Title: Sus scrofa LTF (Lactotransferrin) [P14632]

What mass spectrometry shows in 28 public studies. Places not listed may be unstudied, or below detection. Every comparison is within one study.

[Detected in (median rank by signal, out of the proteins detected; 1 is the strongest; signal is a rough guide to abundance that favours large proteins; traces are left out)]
- airway leukocytes; #26 of 2400 (1 study)
- lung; #140 of 4200 (2 studies, 110 to 180)
- lung upper lobe; #140 of 2900 (1 study)
- lung; #220 of 4600 (1 study)
- lung lower lobe; #190 of 3200 (1 study)
- blood plasma; #120 of 1000 (1 study)
- heart; #310 of 2400 (1 study)
- breast; #310 of 2200 (1 study)
- cerebrospinal fluid; #210 of 740 (1 study)
- ileal contents; #160 of 270 (1 study)
- sperm; #400 of 1300 (1 study)
- stomach pylorus; #710 of 3000 (1 study)
- proximal colon; #800 of 3500 (1 study)
- right atrium; #1100 of 5200 (1 study)
- cecum; #900 of 3500 (1 study)
- stomach fundus; #740 of 2400 (1 study)
- distal colon; #970 of 3200 (1 study)
- left atrium; #1400 of 5200 (1 study)
- left ventricle; #1400 of 5000 (1 study)
- liver; #1300 of 3700 (2 studies, 1100 to 1400)
- heart left ventricle; #1200 of 3500 (1 study)
- right ventricle; #1600 of 5000 (1 study)
- peripheral blood mononuclear cells; #1300 of 2800 (1 study)
- liver; #1000 of 1500 (1 study)
- duodenum; #1700 of 3500 (1 study)
- jejunum; #1900 of 3500 (1 study)
- pancreas; #2900 of 6000 (1 study)
- pituitary gland; #3000 of 6400 (1 study)
- ileum; #2200 of 3300 (1 study)
- longissimus dorsi muscle; #3500 of 5100 (1 study)

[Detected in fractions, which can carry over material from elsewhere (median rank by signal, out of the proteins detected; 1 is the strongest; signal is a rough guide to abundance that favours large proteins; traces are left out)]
- milk, extracellular vesicles; #23 of 280 (1 study)
- seminal plasma, extracellular vesicles; #54 of 1500 (4 studies, 24 to 150)
- liver, microsomes; #250 of 1600 (1 study)

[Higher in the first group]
- blood plasma of female Yorkshire pigs depleted of abundant proteins, 36 h into the experiment; abdominal sepsis with early APRV vs sham laparotomy: 2x (n=4)
- liver microsomes of Göttingen minipigs; postnatal day 1 vs adult: 4.3x (n=4)
- lung biopsies of anaesthetised Yorkshire pigs; endpoint after lavage and harmful ventilation vs before injury: 5.5x (n=2)

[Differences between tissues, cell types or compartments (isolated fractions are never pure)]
- gastrointestinal mucus of adult pig; jejunum vs proximal colon: 1.7x lower (n=3)